# pgi, Glucose-6-phosphate isomerase in Staphylococcus aureus [Q2FZU0]

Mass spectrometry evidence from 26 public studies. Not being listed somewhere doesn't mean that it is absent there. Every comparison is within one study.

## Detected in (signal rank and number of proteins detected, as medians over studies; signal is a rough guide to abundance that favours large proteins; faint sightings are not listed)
• cultured cells: #95 of 1300 (22 studies, middle half 50 to 110)

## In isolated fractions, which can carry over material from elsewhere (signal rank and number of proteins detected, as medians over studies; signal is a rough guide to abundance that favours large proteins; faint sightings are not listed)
• cultured cells, cytoplasm: #62 of 730 (1 study)
• cultured cells, culture medium: #120 of 590 (3 studies, 70 to 230)
• cultured cells, insoluble fraction: #150 of 600 (1 study)

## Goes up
• 3.13 µM I16 vs DMSO, exponential phase [Staphylococcus aureus NCTC 8325 cultures in exponential growth phase]: 1.6-fold (n=3)
• 6 µM L15 (5 h) vs DMSO [Staphylococcus aureus USA300 Lac (JE2) cells]: 1.5-fold (n=4)

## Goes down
• crizotinib (0.5x MIC, 2 h) vs untreated [S. aureus Newman cultured in TSB]: 2.2-fold (n=3)
• growth in milk vs growth on BHI [Staphylococcus aureus JE2 (MRSA) cultures grown on agar]: 8.3-fold (n=5)
• growth in milk vs growth on bovine serum [Staphylococcus aureus JE2 (MRSA) cultures grown on agar]: 5.2-fold (n=5)